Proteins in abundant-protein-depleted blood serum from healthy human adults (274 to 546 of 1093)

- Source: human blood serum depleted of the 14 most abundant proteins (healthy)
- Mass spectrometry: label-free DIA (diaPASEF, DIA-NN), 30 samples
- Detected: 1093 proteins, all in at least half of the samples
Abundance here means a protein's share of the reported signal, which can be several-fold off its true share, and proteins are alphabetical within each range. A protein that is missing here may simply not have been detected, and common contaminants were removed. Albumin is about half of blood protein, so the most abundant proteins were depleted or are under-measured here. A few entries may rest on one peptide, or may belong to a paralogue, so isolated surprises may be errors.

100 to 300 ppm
- ABI3BP
- ADAMTS13
- ADAMTSL4
- ALDOA
- ANPEP
- AOC3
- B2M
- BST1
- CAMP
- CD93
- CDH1
- CDH13
- CFL1
- CNTN1
- COL18A1
- COL6A3
- COLEC10
- CTSD
- DPP4
- DSG2
- ENPP2
- F13A1
- FCGR3A
- FGB
- FLNA
- FRMPD1
- GGH
- GPNMB
- ICAM1
- ICOSLG
- IGF1
- IGFBP4
- IGKV3D-15
- IGLV2-8
- IGLV8-61
- ISYNA1
- KIAA1671
- LAMP1
- LILRA1/LILRA3
- LTF
- MMP9
- NRP1
- P0DOX2 – Immunoglobulin alpha-2 heavy chain
- PAICS
- PCSK9
- PKM
- PLA2G7
- PRDX6
- PROCR
- PTPRG
- SOD3
- SPTBN5
- STXBP5
- TGFB1
- TLN1
- TPM2
- TUBA4A/TUBA8
- VCAM1
- VCL

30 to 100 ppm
- ACE
- ACTA2/ACTG2
- ACTN1
- ACTN4/ACTN1
- ADA2
- ADGRG6
- AKAP13
- ALCAM
- ALDOB
- ANG
- ANGPTL3
- APP
- ARF3/ARF1
- ART3
- AXDND1
- AXL
- B3GNT2
- B4GALT1
- B4GAT1
- BLMH
- BPGM
- C17orf113
- C1QTNF3
- CACNA2D1
- CADM1
- CALR
- CALU
- CAP1
- CAT
- CAVIN2
- CCL14
- CCL5
- CD109
- CD163
- CDH2
- CEACAM1
- CHI3L1
- CKM
- CLC
- CLIC1
- CLSTN1
- CNTFR
- CNTN3
- COL6A1
- CPQ
- CRYBG2
- CSF1R
- CST6
- CTSB
- CTSC
- CTSS
- CTSZ
- DDT
- DPCD
- ENG
- EXTL2
- EZR/MSN/RDX
- F7
- FAH
- FAM184A
- FAM20C
- FAM47E
- FCGR2A
- FERMT3
- FGFR1
- FGG
- FLT4
- FTL
- FUCA1
- FUCA2
- GDI1/GDI2
- GLIPR2
- GOT1
- GSR
- GSS
- GSTM4
- GSTO1
- H4C1
- H6PD
- HECTD4
- HLA-B/HLA-A/HLA-G
- HPSE
- HSP90AB1/HSP90B1
- HSP90B1
- HSPA8
- HSPG2
- HYOU1
- ICAM3
- IGF2
- IGF2R
- IGFBP2
- IGFBP6
- IGFBP7
- IGHV2-26
- IGHV3-38
- IGHV3-49
- IGHV3-64D
- IGHV4-28
- IGHV5-10-1
- IGKV1-27/IGKV1-8
- IGKV1-39/IGKV1D-39
- IGKV1-6/IGKV1-17
- IGKV1D-33/IGKV1-33
- IGKV6-21
- IGLC2/IGLC3
- IGLV2-11
- IGLV2-18
- IGLV2-23
- IGLV3-27
- IGLV3-9/IGLV3-21
- IGLV9-49
- IL1R2
- IL6ST
- ISLR
- ITGA2B
- ITGB1
- ITGB3
- IZUMO3
- KIT
- KRT8/KRT7/KRT4/…
- LAMB1
- LAMP2
- LCN2
- LDHA
- LECT2
- LILRA3
- LMAN2
- LRP1
- MAN2A1
- MAP3K11
- MB
- MDH1
- MGP
- MINPP1
- MMP2
- MPO
- MRC1
- MSN
- MYH9
- NAGLU
- NCAM2
- NEB
- NEO1
- NID1
- NME1
- OGN
- P0DOX3 – Immunoglobulin delta heavy chain
- P4HB
- PARK7
- PARP10
- PDIA3
- PDLIM1
- PEBP4
- PGD
- PGK1
- PLEK
- PLXDC2
- PLXNB1
- PNP
- PODXL
- POSTN
- PPIB
- PRDX1
- PRG2
- PSMA7
- PTPRF
- PTPRM
- QDPR
- RAC2/RAC1
- RARRES2
- RASSF5
- ROBO4
- ROCK2
- RSU1
- RTN4RL2
- S100A4
- S100A6
- SAA2
- SELENBP1
- SELP
- SERPINA11
- SERPINE1
- SGO2
- SGSM2
- SH3BGRL3
- SLC38A10
- SLC3A2
- SLC4A1
- SNED1
- SOD1
- SPARCL1
- SPTA1
- SPTB
- SSC5D
- STOM
- TALDO1
- TIMP2
- TKT
- TM9SF1
- TNC
- TPI1
- TPM3/TPM2/TPM1/…
- TPM4
- TREML1
- TUBB1
- TXN
- UBB/UBC/RPS27A/…
- UMOD
- WDR1
- WIPI1
- YWHAQ/YWHAB/SFN/…
- YWHAZ
- ZNF550

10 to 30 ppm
- IGKV1-8